**Ras suppressor protein (APZ42_031265), Daphnia magna**

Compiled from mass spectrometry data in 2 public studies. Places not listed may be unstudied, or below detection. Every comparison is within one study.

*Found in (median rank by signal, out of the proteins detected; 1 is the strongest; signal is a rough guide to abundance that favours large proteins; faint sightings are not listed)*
  whole body	#1700 of 4400 (1 study)
  whole organism	#1200 of 2300 (1 study)
  gut	#1900 of 5000 (1 study)